Title: ArfGAP with GTPase domain, ankyrin repeat and PH domain 3 (Agap3), Rattus norvegicus

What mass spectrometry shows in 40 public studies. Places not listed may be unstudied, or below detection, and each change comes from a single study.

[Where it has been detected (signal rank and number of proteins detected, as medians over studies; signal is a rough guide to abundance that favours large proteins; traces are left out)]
PC12 cells [#420 of 3900 (1 study)]
medial prefrontal cortex [#830 of 4500 (1 study)]
nucleus accumbens [#1100 of 5900 (2 studies, 890 to 1400)]
cortical neurons [#900 of 3300 (2 studies, 550 to 1200)]
hippocampus [#1100 of 4200 (10 studies, middle half 900 to 1200)]
visual cortex [#750 of 1900 (1 study)]
brain [#1300 of 3300 (5 studies, 900 to 1600)]
medial amygdala [#1500 of 4500 (1 study)]
trigeminal ganglion [#1700 of 4800 (1 study)]
neocortex [#1400 of 3300 (1 study)]
spinal cord [#2000 of 6700 (2 studies, 1200 to 2900)]
cerebral cortex [#1800 of 3900 (1 study)]
frontal cortex [#2200 of 5800 (2 studies, 1600 to 2800)]
cerebellar white matter [#2000 of 4900 (1 study)]
cerebellum molecular layer [#2100 of 5100 (1 study)]
cultured neuronal cells [#2700 of 6300 (1 study)]
INS-1E cells [#3700 of 10000 (1 study)]
NR8383 cells [#3000 of 6000 (1 study)]
INS-1 cells [#3100 of 4600 (1 study)]
heart [#3900 of 6700 (1 study)]
glomerulus [#3800 of 6200 (1 study)]
heart primordium [#4900 of 7200 (1 study)]
neurointermediate lobe of pituitary [#5100 of 7400 (2 studies, 4900 to 5400)]

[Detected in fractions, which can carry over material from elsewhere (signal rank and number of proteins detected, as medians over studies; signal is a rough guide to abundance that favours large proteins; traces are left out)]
hippocampus, synaptosomes [#530 of 2100 (1 study)]
frontal cortex, synaptosomes [#1300 of 6700 (1 study)]
INS-1E cells, cytoplasm [#1800 of 6800 (1 study)]

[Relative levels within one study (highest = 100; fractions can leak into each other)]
fractions of INS-1E cells: cytoplasm 100, whole 35, nucleus 23, membranes 15

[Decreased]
angiotumoroids of primary rat breast tumor cells co-cultured with adipose-derived microvascular fragments in low-attachment culture vs spheroids of primary rat breast tumor cells grown in low-attachment culture | angiotumoroid (tumor cells plus microvascular fragments) vs tumor cell spheroid | 2.2× (n=4)
rat RCS chondrosarcoma cells | Torin1 vs untreated, Fam134a knockout | 2× (n=4)

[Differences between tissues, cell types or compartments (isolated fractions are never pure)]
Rattus norvegicus | brain vs liver | quantified only in brain (n=3)
Rattus norvegicus INS-1E cells | cytoplasm vs total lysate | 2.2× higher (n=3)
Rattus norvegicus INS-1E cells | membrane fraction vs total lysate | 2.8× lower (n=3)
Rattus norvegicus INS-1E cells | nucleus vs total lysate | 1.6× lower (n=3)